# Proteome of human IMR90 lung fibroblasts treated with the HSP90 inhibitor 17-DMAG (1 to 182 of 1824)

Proliferating early-passage IMR90 human lung fibroblasts were treated with 370 nM 17-DMAG for three days and compared with untreated cells. 17-DMAG (alvespimycin) is a geldanamycin derivative that blocks the ATPase of the chaperone HSP90. Many HSP90 client proteins, especially kinases, are then destabilised and degraded.

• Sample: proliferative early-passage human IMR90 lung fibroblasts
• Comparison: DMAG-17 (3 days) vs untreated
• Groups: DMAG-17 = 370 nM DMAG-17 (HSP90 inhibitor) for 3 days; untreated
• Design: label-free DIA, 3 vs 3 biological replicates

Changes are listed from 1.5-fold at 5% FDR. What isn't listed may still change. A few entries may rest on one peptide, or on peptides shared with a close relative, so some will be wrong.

Of 8691 proteins tested, 478 were higher and 1346 lower in “DMAG-17” than in “untreated”.

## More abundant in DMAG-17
{"Gene": "VSIR", "Name": "V-type immunoglobulin domain-containing suppressor of T-cell activation", "Fold": "11×", "Replicates agreeing": "3/3", "q": "1e-06"}
{"Gene": "TXNIP", "Name": "Thioredoxin-interacting protein", "Fold": "9.3×", "Replicates agreeing": "3/3", "q": "1e-06"}
{"Gene": "SVEP1", "Name": "Sushi, von Willebrand factor type A, EGF and pentraxin domain-containing protein 1", "Fold": "7.3×", "Replicates agreeing": "3/3", "q": 0.0004}
{"Gene": "NRG1", "Name": "Pro-neuregulin-1, membrane-bound isoform", "Fold": "7.1×", "Replicates agreeing": "3/3", "q": "6e-05"}
{"Gene": "EIF4EBP1", "Name": "Eukaryotic translation initiation factor 4E-binding protein 1", "Fold": "6.1×", "Replicates agreeing": "3/3", "q": 0.0003}
{"Gene": "PDCD4", "Name": "Programmed cell death protein 4", "Fold": "5.3×", "Replicates agreeing": "3/3", "q": "7e-07"}
{"Gene": "TMEM130", "Name": "Transmembrane protein 130", "Fold": "4.9×", "Replicates agreeing": "3/3", "q": "7e-06"}
{"Gene": "RDH10", "Name": "Retinol dehydrogenase 10", "Fold": "4.6×", "Replicates agreeing": "3/3", "q": "9e-07"}
{"Gene": "TGFBR3", "Name": "Transforming growth factor beta receptor type 3", "Fold": "4.5×", "Replicates agreeing": "3/3", "q": "4e-05"}
{"Gene": "LMOD1", "Name": "Leiomodin-1", "Fold": "4.3×", "Replicates agreeing": "3/3", "q": "2e-07"}
{"Gene": "NPR3", "Name": "Atrial natriuretic peptide receptor 3", "Fold": "4.3×", "Replicates agreeing": "3/3", "q": "1e-06"}
{"Gene": "IGFBP3", "Name": "Insulin-like growth factor-binding protein 3", "Fold": "4.1×", "Replicates agreeing": "3/3", "q": "1e-05"}
{"Gene": "CDKN1A", "Name": "Cyclin-dependent kinase inhibitor 1", "Fold": "4.1×", "Replicates agreeing": "3/3", "q": "1e-06"}
{"Gene": "RIT1", "Name": "GTP-binding protein Rit1", "Fold": "4.1×", "Replicates agreeing": "3/3", "q": "2e-06"}
{"Gene": "TSPYL2", "Name": "Testis-specific Y-encoded-like protein 2", "Fold": "4×", "Replicates agreeing": "3/3", "q": 0.0002}
{"Gene": "GBP2", "Name": "Guanylate-binding protein 2", "Fold": "3.9×", "Replicates agreeing": "3/3", "q": "1e-05"}
{"Gene": "VLDLR", "Name": "Very low-density lipoprotein receptor", "Fold": "3.9×", "Replicates agreeing": "3/3", "q": 0.0003}
{"Gene": "NTN4", "Name": "Netrin-4", "Fold": "3.9×", "Replicates agreeing": "3/3", "q": "9e-06"}
{"Gene": "CYRIA", "Name": "CYFIP-related Rac1 interactor A", "Fold": "3.8×", "Replicates agreeing": "3/3", "q": "4e-06"}
{"Gene": "RASSF3", "Name": "Ras association domain-containing protein 3", "Fold": "3.8×", "Replicates agreeing": "3/3", "q": "2e-06"}
{"Gene": "IRS2", "Name": "Insulin receptor substrate 2", "Fold": "3.8×", "Replicates agreeing": "3/3", "q": "7e-07"}
{"Gene": "PAPPA", "Name": "Pappalysin-1", "Fold": "3.7×", "Replicates agreeing": "3/3", "q": "1e-05"}
{"Gene": "SHROOM2", "Name": "Protein Shroom2", "Fold": "3.6×", "Replicates agreeing": "3/3", "q": "2e-05"}
{"Gene": "TGFB2", "Name": "Transforming growth factor beta-2 proprotein", "Fold": "3.6×", "Replicates agreeing": "3/3", "q": 0.0001}
{"Gene": "TP53", "Name": "Cellular tumor antigen p53", "Fold": "3.5×", "Replicates agreeing": "3/3", "q": 0.0002}
{"Gene": "HSPA2", "Name": "Heat shock-related 70 kDa protein 2", "Fold": "3.5×", "Replicates agreeing": "3/3", "q": "3e-07"}
{"Gene": "COL11A1", "Name": "Collagen alpha-1(XI) chain", "Fold": "3.3×", "Replicates agreeing": "3/3", "q": 0.0002}
{"Gene": "KIAA1217", "Name": "Sickle tail protein homolog", "Fold": "3.3×", "Replicates agreeing": "3/3", "q": "3e-06"}
{"Gene": "MITF", "Name": "Microphthalmia-associated transcription factor", "Fold": "3.3×", "Replicates agreeing": "3/3", "q": 0.02}
{"Gene": "TNFRSF10C", "Name": "Tumor necrosis factor receptor superfamily member 10C", "Fold": "3.3×", "Replicates agreeing": "3/3", "q": 0.001}
{"Gene": "TSPYL4", "Name": "Testis-specific Y-encoded-like protein 4", "Fold": "3.2×", "Replicates agreeing": "3/3", "q": "7e-06"}
{"Gene": "NEFM", "Name": "Neurofilament medium polypeptide", "Fold": "3.2×", "Replicates agreeing": "3/3", "q": "1e-06"}
{"Gene": "FBLN5", "Name": "Fibulin-5", "Fold": "3.2×", "Replicates agreeing": "3/3", "q": "1e-06"}
{"Gene": "HS6ST1", "Name": "Heparan-sulfate 6-O-sulfotransferase 1", "Fold": "3.2×", "Replicates agreeing": "3/3", "q": "1e-05"}
{"Gene": "CEBPD", "Name": "CCAAT/enhancer-binding protein delta", "Fold": "3.2×", "Replicates agreeing": "3/3", "q": 0.0004}
{"Gene": "GABARAPL1", "Name": "Gamma-aminobutyric acid receptor-associated protein-like 1", "Fold": "3.1×", "Replicates agreeing": "3/3", "q": "2e-05"}
{"Gene": "HSPA4L", "Name": "Heat shock 70 kDa protein 4L", "Fold": "3.1×", "Replicates agreeing": "3/3", "q": "1e-06"}
{"Gene": "BBC3", "Name": "", "Fold": "3.1×", "Replicates agreeing": "3/3", "q": 0.0004}
{"Gene": "AJUBA", "Name": "LIM domain-containing protein ajuba", "Fold": "3.1×", "Replicates agreeing": "3/3", "q": "2e-05"}
{"Gene": "MATN2", "Name": "Matrilin-2", "Fold": "3×", "Replicates agreeing": "3/3", "q": "3e-05"}
{"Gene": "GLUL", "Name": "Glutamine synthetase", "Fold": "3×", "Replicates agreeing": "3/3", "q": "1e-06"}
{"Gene": "LRRC32", "Name": "Transforming growth factor beta activator LRRC32", "Fold": "3×", "Replicates agreeing": "3/3", "q": "2e-06"}
{"Gene": "KCNE4", "Name": "Potassium voltage-gated channel subfamily E member 4", "Fold": "3×", "Replicates agreeing": "3/3", "q": 0.0001}
{"Gene": "CDKN1B", "Name": "Cyclin-dependent kinase inhibitor 1B", "Fold": "3×", "Replicates agreeing": "3/3", "q": 0.0002}
{"Gene": "CRABP2", "Name": "Cellular retinoic acid-binding protein 2", "Fold": "2.9×", "Replicates agreeing": "3/3", "q": "2e-06"}
{"Gene": "RAB11A", "Name": "Ras-related protein Rab-11A", "Fold": "2.9×", "Replicates agreeing": "3/3", "q": 0.006}
{"Gene": "OXTR", "Name": "Oxytocin receptor", "Fold": "2.9×", "Replicates agreeing": "3/3", "q": "2e-05"}
{"Gene": "PPFIBP2", "Name": "Liprin-beta-2", "Fold": "2.8×", "Replicates agreeing": "2/2", "q": 0.0007}
{"Gene": "CSDC2", "Name": "Cold shock domain-containing protein C2", "Fold": "2.8×", "Replicates agreeing": "3/3", "q": "1e-05"}
{"Gene": "SDC2", "Name": "Syndecan-2", "Fold": "2.8×", "Replicates agreeing": "3/3", "q": "5e-06"}
{"Gene": "GXYLT2", "Name": "Glucoside xylosyltransferase 2", "Fold": "2.8×", "Replicates agreeing": "3/3", "q": 0.001}
{"Gene": "TMEM45A", "Name": "Transmembrane protein 45A", "Fold": "2.8×", "Replicates agreeing": "3/3", "q": 0.0005}
{"Gene": "COL3A1", "Name": "Collagen alpha-1(III) chain", "Fold": "2.7×", "Replicates agreeing": "3/3", "q": "1e-06"}
{"Gene": "JAG1", "Name": "Protein jagged-1", "Fold": "2.7×", "Replicates agreeing": "3/3", "q": "4e-05"}
{"Gene": "ABCA1", "Name": "Phospholipid-transporting ATPase ABCA1", "Fold": "2.7×", "Replicates agreeing": "3/3", "q": 0.0001}
{"Gene": "PEG10", "Name": "Retrotransposon-derived protein PEG10", "Fold": "2.7×", "Replicates agreeing": "3/3", "q": "8e-06"}
{"Gene": "HSP90AA2P", "Name": "Heat shock protein HSP 90-alpha A2", "Fold": "2.7×", "Replicates agreeing": "3/3", "q": 0.0001}
{"Gene": "SLC16A4", "Name": "Monocarboxylate transporter 5", "Fold": "2.6×", "Replicates agreeing": "3/3", "q": 0.001}
{"Gene": "HSD17B14", "Name": "L-fucose dehydrogenase", "Fold": "2.6×", "Replicates agreeing": "3/3", "q": 0.002}
{"Gene": "GASK1B", "Name": "Golgi-associated kinase 1B", "Fold": "2.6×", "Replicates agreeing": "3/3", "q": 0.008}

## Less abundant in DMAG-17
{"Gene name": "LRCH4", "Protein name": "Leucine-rich repeat and calponin homology domain-containing protein 4", "Fold": "11×", "Replicates agreeing": "2/2", "q": "5e-07"}
{"Gene name": "CHUK", "Protein name": "Inhibitor of nuclear factor kappa-B kinase subunit alpha", "Fold": "9.2×", "Replicates agreeing": "3/3", "q": "4e-07"}
{"Gene name": "CDC20", "Protein name": "Cell division cycle protein 20 homolog", "Fold": "9×", "Replicates agreeing": "2/2", "q": "8e-07"}
{"Gene name": "WSB2", "Protein name": "WD repeat and SOCS box-containing protein 2", "Fold": "8.9×", "Replicates agreeing": "3/3", "q": "2e-06"}
{"Gene name": "MASTL", "Protein name": "Serine/threonine-protein kinase greatwall", "Fold": "7.8×", "Replicates agreeing": "3/3", "q": "4e-07"}
{"Gene name": "FANCD2", "Protein name": "Fanconi anemia group D2 protein", "Fold": "7.3×", "Replicates agreeing": "3/3", "q": "8e-07"}
{"Gene name": "ABL2", "Protein name": "Tyrosine-protein kinase ABL2", "Fold": "7.3×", "Replicates agreeing": "3/3", "q": "3e-06"}
{"Gene name": "KIF18B", "Protein name": "Kinesin-like protein KIF18B", "Fold": "7.2×", "Replicates agreeing": "2/2", "q": 0.004}
{"Gene name": "TEAD2", "Protein name": "Transcriptional enhancer factor TEF-4", "Fold": "6.8×", "Replicates agreeing": "3/3", "q": "3e-06"}
{"Gene name": "HPS3", "Protein name": "BLOC-2 complex member HPS3", "Fold": "6.4×", "Replicates agreeing": "3/3", "q": "5e-07"}
{"Gene name": "JUN", "Protein name": "Transcription factor Jun", "Fold": "6.3×", "Replicates agreeing": "3/3", "q": "6e-07"}
{"Gene name": "FOSL1", "Protein name": "Fos-related antigen 1", "Fold": "6.3×", "Replicates agreeing": "3/3", "q": "4e-07"}
{"Gene name": "CDK1", "Protein name": "Cyclin-dependent kinase 1", "Fold": "6.2×", "Replicates agreeing": "3/3", "q": "3e-07"}
{"Gene name": "RIN1", "Protein name": "Ras and Rab interactor 1", "Fold": "6×", "Replicates agreeing": "3/3", "q": "2e-07"}
{"Gene name": "HELLS", "Protein name": "Lymphoid-specific helicase", "Fold": "6×", "Replicates agreeing": "3/3", "q": "7e-07"}
{"Gene name": "DENND3", "Protein name": "DENN domain-containing protein 3", "Fold": "5.9×", "Replicates agreeing": "3/3", "q": "7e-06"}
{"Gene name": "TNFRSF12A", "Protein name": "Tumor necrosis factor receptor superfamily member 12A", "Fold": "5.9×", "Replicates agreeing": "3/3", "q": "2e-06"}
{"Gene name": "DCLK2", "Protein name": "Serine/threonine-protein kinase DCLK2", "Fold": "5.9×", "Replicates agreeing": "3/3", "q": "5e-06"}
{"Gene name": "DYNC2I2", "Protein name": "Cytoplasmic dynein 2 intermediate chain 2", "Fold": "5.8×", "Replicates agreeing": "2/2", "q": "3e-06"}
{"Gene name": "FANCI", "Protein name": "Fanconi anemia group I protein", "Fold": "5.4×", "Replicates agreeing": "3/3", "q": "7e-07"}
{"Gene name": "TONSL", "Protein name": "Tonsoku-like protein", "Fold": "5.3×", "Replicates agreeing": "2/2", "q": "5e-05"}
{"Gene name": "FDFT1", "Protein name": "Squalene synthase", "Fold": "5.3×", "Replicates agreeing": "3/3", "q": "7e-07"}
{"Gene name": "OSBPL5", "Protein name": "Oxysterol-binding protein-related protein 5", "Fold": "5.3×", "Replicates agreeing": "3/3", "q": "7e-07"}
{"Gene name": "SPRY2", "Protein name": "Protein sprouty homolog 2", "Fold": "5.3×", "Replicates agreeing": "2/2", "q": 0.0002}
{"Gene name": "RAF1", "Protein name": "RAF proto-oncogene serine/threonine-protein kinase", "Fold": "5.2×", "Replicates agreeing": "3/3", "q": "5e-07"}
{"Gene name": "FOXC2", "Protein name": "Forkhead box protein C2", "Fold": "5.1×", "Replicates agreeing": "3/3", "q": "1e-05"}
{"Gene name": "PCLAF", "Protein name": "PCNA-associated factor", "Fold": "5.1×", "Replicates agreeing": "3/3", "q": "4e-06"}
{"Gene name": "NCAPD3", "Protein name": "Condensin-2 complex subunit D3", "Fold": "4.9×", "Replicates agreeing": "3/3", "q": "1e-06"}
{"Gene name": "TYRO3", "Protein name": "Tyrosine-protein kinase receptor TYRO3", "Fold": "4.9×", "Replicates agreeing": "3/3", "q": 0.0004}
{"Gene name": "FOXD1", "Protein name": "Forkhead box protein D1", "Fold": "4.8×", "Replicates agreeing": "2/2", "q": 0.0001}
{"Gene name": "ITPRIPL2", "Protein name": "Inositol 1,4,5-trisphosphate receptor-interacting protein-like 2", "Fold": "4.8×", "Replicates agreeing": "3/3", "q": "3e-06"}
{"Gene name": "PTX3", "Protein name": "Pentraxin-related protein PTX3", "Fold": "4.8×", "Replicates agreeing": "3/3", "q": "5e-07"}
{"Gene name": "HOXB6", "Protein name": "Homeobox protein Hox-B6", "Fold": "4.8×", "Replicates agreeing": "3/3", "q": "4e-05"}
{"Gene name": "RIPK1", "Protein name": "Receptor-interacting serine/threonine-protein kinase 1", "Fold": "4.7×", "Replicates agreeing": "3/3", "q": "2e-07"}
{"Gene name": "NR3C1", "Protein name": "Glucocorticoid receptor", "Fold": "4.6×", "Replicates agreeing": "3/3", "q": "4e-07"}
{"Gene name": "PLAU", "Protein name": "Urokinase-type plasminogen activator", "Fold": "4.6×", "Replicates agreeing": "3/3", "q": "1e-06"}
{"Gene name": "ATAD5", "Protein name": "ATPase family AAA domain-containing protein 5", "Fold": "4.6×", "Replicates agreeing": "3/3", "q": "1e-05"}
{"Gene name": "WRN", "Protein name": "Bifunctional 3'-5' exonuclease/ATP-dependent helicase WRN", "Fold": "4.5×", "Replicates agreeing": "2/2", "q": 0.0006}
{"Gene name": "SPATA2L", "Protein name": "Spermatogenesis-associated protein 2-like protein", "Fold": "4.4×", "Replicates agreeing": "2/2", "q": 0.002}
{"Gene name": "HERC4", "Protein name": "Probable E3 ubiquitin-protein ligase HERC4", "Fold": "4.4×", "Replicates agreeing": "3/3", "q": "5e-07"}
{"Gene name": "HEATR6", "Protein name": "HEAT repeat-containing protein 6", "Fold": "4.4×", "Replicates agreeing": "3/3", "q": "2e-06"}
{"Gene name": "LZTR1", "Protein name": "Leucine-zipper-like transcriptional regulator 1", "Fold": "4.4×", "Replicates agreeing": "3/3", "q": "3e-05"}
{"Gene name": "CPM", "Protein name": "Carboxypeptidase M", "Fold": "4.4×", "Replicates agreeing": "3/3", "q": 0.002}
{"Gene name": "RPS6KB2", "Protein name": "Ribosomal protein S6 kinase beta-2", "Fold": "4.3×", "Replicates agreeing": "2/2", "q": "6e-05"}
{"Gene name": "CEP78", "Protein name": "Centrosomal protein of 78 kDa", "Fold": "4.3×", "Replicates agreeing": "2/2", "q": "1e-05"}
{"Gene name": "WDR76", "Protein name": "WD repeat-containing protein 76", "Fold": "4.2×", "Replicates agreeing": "3/3", "q": "8e-06"}
{"Gene name": "STK33", "Protein name": "Serine/threonine-protein kinase 33", "Fold": "4.2×", "Replicates agreeing": "3/3", "q": "4e-05"}
{"Gene name": "CCND1", "Protein name": "G1/S-specific cyclin-D1", "Fold": "4.2×", "Replicates agreeing": "3/3", "q": "7e-07"}
{"Gene name": "MAFF", "Protein name": "Transcription factor MafF", "Fold": "4.2×", "Replicates agreeing": "3/3", "q": "3e-06"}
{"Gene name": "ATAD2", "Protein name": "ATPase family AAA domain-containing protein 2", "Fold": "4.1×", "Replicates agreeing": "3/3", "q": "1e-06"}
{"Gene name": "AKT1", "Protein name": "RAC-alpha serine/threonine-protein kinase", "Fold": "4.1×", "Replicates agreeing": "3/3", "q": "1e-06"}
{"Gene name": "TMEM200A", "Protein name": "Transmembrane protein 200A", "Fold": "3.9×", "Replicates agreeing": "3/3", "q": "7e-07"}
{"Gene name": "HPS5", "Protein name": "BLOC-2 complex member HPS5", "Fold": "3.9×", "Replicates agreeing": "3/3", "q": "2e-06"}
{"Gene name": "NCAPG2", "Protein name": "Condensin-2 complex subunit G2", "Fold": "3.8×", "Replicates agreeing": "3/3", "q": "5e-07"}
{"Gene name": "DOCK6", "Protein name": "Dedicator of cytokinesis protein 6", "Fold": "3.8×", "Replicates agreeing": "3/3", "q": "1e-05"}
{"Gene name": "UBE2T", "Protein name": "Ubiquitin-conjugating enzyme E2 T", "Fold": "3.8×", "Replicates agreeing": "3/3", "q": "2e-06"}
{"Gene name": "MID1IP1", "Protein name": "Mid1-interacting protein 1", "Fold": "3.8×", "Replicates agreeing": "2/2", "q": "3e-05"}
{"Gene name": "MAP4K2", "Protein name": "Mitogen-activated protein kinase kinase kinase kinase 2", "Fold": "3.8×", "Replicates agreeing": "3/3", "q": "3e-06"}
{"Gene name": "CCDC71L", "Protein name": "Coiled-coil domain-containing protein 71L", "Fold": "3.8×", "Replicates agreeing": "3/3", "q": "3e-06"}
{"Gene name": "KLHL42", "Protein name": "Kelch-like protein 42", "Fold": "3.8×", "Replicates agreeing": "3/3", "q": "5e-06"}
{"Gene name": "ARAF", "Protein name": "Serine/threonine-protein kinase A-Raf", "Fold": "3.8×", "Replicates agreeing": "3/3", "q": "5e-06"}

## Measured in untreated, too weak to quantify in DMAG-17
{"Gene": "CDCA7", "Protein name": "Cell division cycle-associated protein 7", "Replicates detected": "3/3"}
{"Gene": "MMS22L", "Protein name": "Protein MMS22-like", "Replicates detected": "3/3"}
{"Gene": "ORC6", "Protein name": "Origin recognition complex subunit 6", "Replicates detected": "3/3"}
{"Gene": "PTGFRN", "Protein name": "Prostaglandin F2 receptor negative regulator", "Replicates detected": "3/3"}
{"Gene": "TEAD4", "Protein name": "Transcriptional enhancer factor TEF-3", "Replicates detected": "3/3"}
{"Gene": "IRAK3", "Protein name": "Interleukin-1 receptor-associated kinase 3", "Replicates detected": "3/3"}
{"Gene": "TYK2", "Protein name": "Non-receptor tyrosine-protein kinase TYK2", "Replicates detected": "3/3"}
{"Gene": "PSMC3IP", "Protein name": "Homologous-pairing protein 2 homolog", "Replicates detected": "3/3"}
{"Gene": "IL7R", "Protein name": "Interleukin-7 receptor subunit alpha", "Replicates detected": "3/3"}
{"Gene": "LRRC42", "Protein name": "Leucine-rich repeat-containing protein 42", "Replicates detected": "3/3"}
{"Gene": "KIF20B", "Protein name": "Kinesin-like protein KIF20B", "Replicates detected": "3/3"}
{"Gene": "FOXM1", "Protein name": "Forkhead box protein M1", "Replicates detected": "3/3"}
{"Gene": "NUDT22", "Protein name": "Uridine diphosphate glucose pyrophosphatase NUDT22", "Replicates detected": "3/3"}
{"Gene": "WNK4", "Protein name": "Serine/threonine-protein kinase WNK4", "Replicates detected": "3/3"}
{"Gene": "FER", "Protein name": "Tyrosine-protein kinase Fer", "Replicates detected": "3/3"}
{"Gene": "FBXL3", "Protein name": "F-box/LRR-repeat protein 3", "Replicates detected": "3/3"}
{"Gene": "DNAL1", "Protein name": "Dynein axonemal light chain 1", "Replicates detected": "3/3"}
{"Gene": "RAD51", "Protein name": "DNA repair protein RAD51 homolog 1", "Replicates detected": "3/3"}
{"Gene": "LIMK2", "Protein name": "LIM domain kinase 2", "Replicates detected": "3/3"}
{"Gene": "BRIP1", "Protein name": "Fanconi anemia group J protein", "Replicates detected": "3/3"}
{"Gene": "FBXW5", "Protein name": "F-box/WD repeat-containing protein 5", "Replicates detected": "3/3"}
{"Gene": "PLEKHG4", "Protein name": "Puratrophin-1", "Replicates detected": "3/3"}
{"Gene": "IRAK2", "Protein name": "Interleukin-1 receptor-associated kinase-like 2", "Replicates detected": "3/3"}
{"Gene": "KLHDC3", "Protein name": "Kelch domain-containing protein 3", "Replicates detected": "3/3"}
{"Gene": "SPOP", "Protein name": "Speckle-type POZ protein", "Replicates detected": "3/3"}
{"Gene": "SGSM3", "Protein name": "Small G protein signaling modulator 3", "Replicates detected": "3/3"}
{"Gene": "SOX9", "Protein name": "Transcription factor SOX-9", "Replicates detected": "3/3"}
{"Gene": "MELK", "Protein name": "Maternal embryonic leucine zipper kinase", "Replicates detected": "3/3"}
{"Gene": "FAM111B", "Protein name": "Serine protease FAM111B", "Replicates detected": "3/3"}
{"Gene": "ID1", "Protein name": "DNA-binding protein inhibitor ID-1", "Replicates detected": "3/3"}
{"Gene": "CLTCL1", "Protein name": "Clathrin heavy chain 2", "Replicates detected": "3/3"}
{"Gene": "FBXO5", "Protein name": "F-box only protein 5", "Replicates detected": "3/3"}
{"Gene": "CLSPN", "Protein name": "Claspin", "Replicates detected": "3/3"}
{"Gene": "DTL", "Protein name": "Denticleless protein homolog", "Replicates detected": "3/3"}
{"Gene": "IER5L", "Protein name": "Immediate early response gene 5-like protein", "Replicates detected": "3/3"}
{"Gene": "HERC3", "Protein name": "Probable E3 ubiquitin-protein ligase HERC3", "Replicates detected": "3/3"}
{"Gene": "STK35", "Protein name": "Serine/threonine-protein kinase 35", "Replicates detected": "3/3"}
{"Gene": "WDR19", "Protein name": "WD repeat-containing protein 19", "Replicates detected": "3/3"}
{"Gene": "CDT1", "Protein name": "DNA replication factor Cdt1", "Replicates detected": "3/3"}
{"Gene": "BRCA2", "Protein name": "Breast cancer type 2 susceptibility protein", "Replicates detected": "3/3"}
{"Gene": "IFT52", "Protein name": "Intraflagellar transport protein 52 homolog", "Replicates detected": "3/3"}
{"Gene": "DNA2", "Protein name": "DNA replication ATP-dependent helicase/nuclease DNA2", "Replicates detected": "3/3"}
{"Gene": "DUSP1", "Protein name": "Dual specificity protein phosphatase 1", "Replicates detected": "3/3"}
{"Gene": "FGF5", "Protein name": "Fibroblast growth factor 5", "Replicates detected": "3/3"}
{"Gene": "CCDC14", "Protein name": "Coiled-coil domain-containing protein 14", "Replicates detected": "3/3"}
{"Gene": "TTLL5", "Protein name": "Tubulin polyglutamylase TTLL5", "Replicates detected": "3/3"}
{"Gene": "KLHL5", "Protein name": "Kelch-like protein 5", "Replicates detected": "3/3"}
{"Gene": "CTDSP2", "Protein name": "Carboxy-terminal domain RNA polymerase II polypeptide A small phosphatase 2", "Replicates detected": "3/3"}
{"Gene": "RNF168", "Protein name": "E3 ubiquitin-protein ligase RNF168", "Replicates detected": "3/3"}
{"Gene": "RECQL5", "Protein name": "ATP-dependent DNA helicase Q5", "Replicates detected": "3/3"}
{"Gene": "FRMD4B", "Protein name": "FERM domain-containing protein 4B", "Replicates detected": "3/3"}
{"Gene": "SREBF1", "Protein name": "Sterol regulatory element-binding protein 1", "Replicates detected": "3/3"}
{"Gene": "FANCA", "Protein name": "Fanconi anemia group A protein", "Replicates detected": "3/3"}
{"Gene": "POLI", "Protein name": "DNA polymerase iota", "Replicates detected": "3/3"}
{"Gene": "ZCCHC9", "Protein name": "Zinc finger CCHC domain-containing protein 9", "Replicates detected": "3/3"}
{"Gene": "CCNE2", "Protein name": "G1/S-specific cyclin-E2", "Replicates detected": "3/3"}
{"Gene": "FBXO33", "Protein name": "F-box only protein 33", "Replicates detected": "3/3"}
{"Gene": "PSG5", "Protein name": "Pregnancy-specific beta-1-glycoprotein 5", "Replicates detected": "3/3"}
{"Gene": "TEDC1", "Protein name": "Tubulin epsilon and delta complex protein 1", "Replicates detected": "3/3"}
{"Gene": "CDKN3", "Protein name": "Cyclin-dependent kinase inhibitor 3", "Replicates detected": "3/3"}
{"Gene": "PRR14L", "Protein name": "Protein PRR14L", "Replicates detected": "3/3"}

Known HSP90 client kinases fall, including RAF1, CHUK (IKK-alpha) and CDK1, while the HSP70 family chaperone HSPA2 rises. p53 and its target CDKN1A (p21) increase. Mitotic regulators such as CDC20 and MASTL decrease, and FOXM1 was not detected in treated cells.